== Rattus norvegicus Saxo4 (Stabilizer of axonemal microtubules 4) ==

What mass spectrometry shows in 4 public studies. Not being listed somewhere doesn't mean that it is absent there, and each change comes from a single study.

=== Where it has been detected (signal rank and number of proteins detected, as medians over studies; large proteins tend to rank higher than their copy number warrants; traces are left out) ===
• testis; #1500 of 2900 (3 studies, 1100 to 1900)

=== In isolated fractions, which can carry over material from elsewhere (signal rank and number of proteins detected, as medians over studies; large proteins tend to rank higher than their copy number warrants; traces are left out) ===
• spermatids, manchette; #140 of 1700 (1 study)

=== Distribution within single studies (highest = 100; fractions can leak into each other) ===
• testis 100

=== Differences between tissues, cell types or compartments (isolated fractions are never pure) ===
• Rattus norvegicus; testis vs liver, both fresh frozen: quantified only in testis frozen (n=4)
• Rattus norvegicus; testis vs kidney: quantified only in testis (n=4)